## MFAP5 (Microfibrillar-associated protein 5), Homo sapiens

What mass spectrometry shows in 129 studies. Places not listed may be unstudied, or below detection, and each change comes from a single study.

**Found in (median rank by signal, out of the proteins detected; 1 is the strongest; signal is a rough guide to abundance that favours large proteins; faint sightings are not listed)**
* amnion [no. 69 of 2100 (1 study)]
* thoracic aorta [no. 400 of 6800 (1 study)]
* gastric tumor stroma [no. 190 of 1500 (1 study)]
* palmar fascia [no. 69 of 160 (1 study)]
* interventricular septum [no. 420 of 5400 (1 study)]
* right atrial appendage [no. 360 of 3900 (1 study)]
* femoral artery [no. 380 of 3600 (1 study)]
* intestine [no. 300 of 2200 (1 study)]
* sural nerve [no. 210 of 920 (1 study)]
* aortic valve [no. 470 of 3800 (1 study)]
* left atrium [no. 600 of 5300 (1 study)]
* pancreatic tumor stroma [no. 400 of 1900 (1 study)]
* skin [no. 540 of 3400 (5 studies, 170 to 1100)]
* subcutaneous adipose tissue [no. 530 of 3100 (4 studies, 400 to 2300)]
* temporal artery [no. 650 of 4200 (1 study)]
* placental villi (Homo sapiens with Zika virus) [no. 580 of 3200 (1 study)]
* anus [no. 550 of 2600 (1 study)]
* bile duct [no. 320 of 880 (1 study)]
* placental villi [no. 630 of 3200 (1 study)]
* colon [no. 750 of 4400 (5 studies, 320 to 2800)]
* left atrial appendage [no. 550 of 2200 (1 study)]
* left ventricle myocardium [no. 640 of 2800 (1 study)]
* right atrium [no. 920 of 5200 (2 studies, 910 to 940)]
* heart [no. 780 of 3500 (4 studies, 380 to 1300)]
* occipital artery [no. 890 of 4200 (1 study)]
* jejunal mucosa [no. 1100 of 6400 (1 study)]
* adrenal gland [no. 980 of 4900 (2 studies, 920 to 1000)]
* thyroid [no. 620 of 1900 (1 study)]
* myocardium [no. 1200 of 6000 (1 study)]
* pancreatic stroma [no. 1100 of 5300 (1 study)]
* mammary gland [no. 470 of 950 (1 study)]
* left ventricle [no. 1100 of 5000 (5 studies, 550 to 2400)]
* dermis [no. 660 of 1800 (2 studies, 220 to 1100)]
* gastric tumor tissue immune cells [no. 650 of 1600 (1 study)]
* lung [no. 1100 of 4100 (4 studies, 170 to 2600)]
* esophagus [no. 1300 of 6000 (1 study)]
* Huh7 xenograft tumor (Homo sapiens with Mus musculus) [no. 1200 of 4400 (1 study)]
* meninges [no. 990 of 3100 (1 study)]
* synovial membrane [no. 1500 of 7000 (1 study)]
* olfactory mucosa [no. 1100 of 3300 (1 study)]
* head and neck squamous cell carcinoma tumor [no. 1900 of 9200 (1 study)]
* amniotic fluid [no. 830 of 1700 (2 studies, 580 to 1100)]
* visceral adipose tissue [no. 980 of 2400 (2 studies, 280 to 1700)]
* muscle-tendon tissue [no. 1100 of 3000 (1 study)]
* appendix [no. 950 of 2000 (1 study)]
* pancreatic tumor [no. 1500 of 5100 (4 studies, 620 to 2600)]
* prostate [no. 1100 of 2500 (1 study)]
* sonicate fluid [no. 1200 of 2700 (1 study)]
* heart left ventricle [no. 1600 of 5300 (2 studies, 1300 to 2000)]
* breast [no. 1200 of 2600 (3 studies, 640 to 1600)]
* cerebrospinal fluid [no. 740 of 1100 (3 studies, 180 to 850)]
* oral squamous cell carcinoma [no. 1600 of 4600 (1 study)]
* skeletal muscle [no. 1300 of 2400 (7 studies, 490 to 2900)]
* melanoma [no. 2000 of 6100 (2 studies, 1100 to 2900)]
* colon mucosa [no. 1900 of 4600 (2 studies, 1200 to 2500)]
* craniopharyngioma [no. 1800 of 3600 (1 study)]
* carotid atherosclerotic plaque [no. 2100 of 4400 (1 study)]
* liver [no. 2400 of 5600 (4 studies, 1500 to 3700)]
* kidney [no. 1500 of 2300 (2 studies, 1400 to 1700)]
* urinary bladder [no. 2200 of 4600 (1 study)]
* pancreatic neuroendocrine neoplasm [no. 2700 of 7000 (1 study)]
* exocrine pancreas parenchyma [no. 2700 of 5900 (1 study)]
* alveolar type 2 epithelial cells [no. 1800 of 2600 (1 study)]
* thyroid gland [no. 2400 of 4000 (1 study)]
* anterior lens capsule [no. 3100 of 5500 (1 study)]
* breast tumor [no. 3700 of 6700 (1 study)]
* ovarian tumor [no. 4700 of 7300 (1 study)]
* mesenchymal stem cells [no. 4700 of 6800 (1 study)]

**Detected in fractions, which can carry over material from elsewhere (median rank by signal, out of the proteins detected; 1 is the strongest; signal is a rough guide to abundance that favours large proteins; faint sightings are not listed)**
* palmar fascia, decellularized extracellular matrix [no. 22 of 430 (1 study)]
* adipocytes, extracellular vesicles [no. 67 of 920 (1 study)]
* hBMSC-TERT cells, culture medium [no. 46 of 180 (1 study)]
* lung, insoluble fraction [no. 130 of 1400 (1 study)]
* bone marrow mesenchymal stromal cells, culture medium [no. 170 of 1900 (1 study)]
* adipocytes, culture medium [no. 170 of 1600 (1 study)]
* lung, extracellular vesicles [no. 250 of 1800 (1 study)]
* iPSC-derived astrocytes, culture medium [no. 340 of 3100 (1 study)]
* N/TERT keratinocytes, culture medium [no. 170 of 740 (1 study)]
* placenta, extracellular matrix [no. 210 of 1100 (1 study)]
* skin, soluble ECM extract [no. 170 of 700 (1 study)]
* myotubes, culture medium [no. 320 of 2500 (1 study)]
* keratinocytes, culture medium [no. 270 of 1600 (1 study)]
* pancreatic stellate cells, culture medium [no. 230 of 1100 (1 study)]
* amniotic epithelial cells, culture medium [no. 210 of 890 (1 study)]
* aortic valve, core matrisome extract [no. 220 of 740 (1 study)]
* breast adipose tissue, extracellular vesicles [no. 520 of 2300 (1 study)]
* ASC52telo cells, extracellular vesicles [no. 710 of 3700 (1 study)]
* amniotic fluid, extracellular vesicles [no. 780 of 3400 (2 studies, 390 to 1200)]
* NCI-H358 cells in decellularized lung scaffold, extracellular matrix extract (Homo sapiens with Rattus norvegicus) [no. 780 of 3000 (1 study)]

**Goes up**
* human ASC/TERT1 adipose-derived mesenchymal stem cells carrying an empty vector | osteogenic induction for 14 days vs growth medium (day 0), mock control cells | quantified only in mock day 14 (n=3)
* decellularized extracellular matrix deposited by iPSC-derived cardiac fibroblasts | pro-fibrotic conditions (no bFGF, higher seeding density) vs control (bFGF) | 8.6x (n=3)
* left ventricular myocardial tissue of human adults | aortic valve stenosis vs mitral valve regurgitation | 1.6x (n=17)
* in vitro differentiated human SGBS adipocytes | 10 µM TBBPA vs DMSO (8 days) | 3.9x (n=4)
* urine of adult people | CKD stage 3 vs healthy controls | 14x (n=6)
* urine of adult people | CKD stage 5 vs healthy controls | 44x (n=6)
* urine of adult people | CKD stage 5 vs CKD stage 1 | 41x (n=9)

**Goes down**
* conditioned medium of human adipocytes differentiated in culture from adipose-derived stem cells | HSL siRNA knockdown vs control GFP siRNA | 2.6x (n=8)
* adrenal gland tissue from children | adrenocortical tumour vs normal adrenal tissue | 3x (n=32)
* colon tissue from colorectal cancer patients | colorectal cancer tumor vs adjacent normal tissue | 6.6x (n=45)
* patient-derived GNS166 glioma stem cells cultured as adherent neural stem cell cultures | 5 µM FRB44 vs untreated | 4.5x (n=4)
* patient-derived GNS166 glioma stem cells cultured as adherent neural stem cell cultures | 5 µM FRB56 vs untreated | 7.5x (n=4)
* human induced pluripotent stem cells 201B7 vs human dermal fibroblasts HDF1388 in culture | iPSC 201B7 vs parental dermal fibroblasts | quantified only in Fibroblasts (n=3)
* surgically resected lung tissue from lung adenocarcinoma patients | lung adenocarcinoma vs matched adjacent normal lung | 3.6x (n=22)
* conditioned medium of human pancreatic stellate cells | SHP099 vs DMSO | 2.2x (n=3)
* in vitro differentiated human SGBS adipocytes | 10 µM TBBPS vs DMSO (8 days) | 2x (n=4)
* in vitro differentiated human SGBS adipocytes | 10 µM TCBPS vs DMSO (8 days) | 1.7x (n=4)
* full-thickness skin biopsies from leg wounds of healthy older adults | 2 days after wounding vs 1 day after wounding | 1.9x (n=14)
* full-thickness skin biopsies from leg wounds of healthy older adults | 7 days after wounding vs 1 day after wounding | 1.9x (n=14)
* sonicate fluid from arthroplasty components removed at revision surgery from people | periprosthetic joint infection vs non-infectious arthroplasty failure | 2.4x (n=24)

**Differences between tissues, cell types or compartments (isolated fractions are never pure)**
* Homo sapiens extracellular vesicles | adipocyte-fraction EVs vs stromal vascular fraction EVs | 3.5x higher (n=11)
* Homo sapiens | tumor cell regions vs cancer-associated fibroblast regions | 12x lower (n=3)
* Homo sapiens | stroma vs tumor epithelium | 8x higher (n=15)
* Homo sapiens | subacromial bursa vs supraspinatus tendon | 2.7x higher (n=7)